Rattus norvegicus Zdhhc13 – Palmitoyltransferase

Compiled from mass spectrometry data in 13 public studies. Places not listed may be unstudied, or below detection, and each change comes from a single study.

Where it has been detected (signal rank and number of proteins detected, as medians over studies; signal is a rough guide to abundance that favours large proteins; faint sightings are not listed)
spermatocytes — rank 1500 of 4300 (1 study)
spermatids — rank 1600 of 4200 (1 study)
INS-1E cells — rank 2700 of 10000 (1 study)
Sertoli cells — rank 2200 of 4400 (1 study)
primitive heart tube — rank 2800 of 7100 (1 study)
heart primordium — rank 3400 of 7200 (1 study)
testis — rank 3200 of 5600 (1 study)
R28 cells — rank 2800 of 4200 (1 study)
bone marrow mesenchymal stromal cells — rank 3700 of 7300 (1 study)
kidney tubules — rank 3500 of 5900 (1 study)
kidney — rank 4000 of 7600 (2 studies, 3000 to 5100)
glomerulus — rank 4000 of 6200 (1 study)
cardiomyocytes — rank 3800 of 5500 (1 study)
neurointermediate lobe of pituitary — rank 4400 of 7000 (1 study)
cultured neuronal cells — rank 4200 of 6300 (1 study)

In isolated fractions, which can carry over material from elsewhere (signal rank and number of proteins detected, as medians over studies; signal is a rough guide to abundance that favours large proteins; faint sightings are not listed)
INS-1E cells, membranes — rank 1000 of 9300 (1 study)
L6 myoblasts, membranes — rank 1200 of 6200 (1 study)
INS-1E cells, nucleus — rank 2200 of 9300 (1 study)

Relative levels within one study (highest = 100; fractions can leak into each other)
fractions of INS-1E cells: membranes 100, nucleus 45, whole 30, cytoplasm 1

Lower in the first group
3 days of differentiation vs undifferentiated myoblasts — membrane-enriched fraction of rat L6 myoblast cell line differentiated into myotubes — 2.6× (n=3)
7-day myotubes vs undifferentiated myoblasts — membrane-enriched fraction of rat L6 myoblast cell line differentiated into myotubes — 4.4× (n=3)

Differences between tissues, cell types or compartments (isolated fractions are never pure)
cytoplasm vs total lysate — Rattus norvegicus INS-1E cells — 45× lower (n=3)
membrane fraction vs total lysate — Rattus norvegicus INS-1E cells — 2.7× higher (n=3)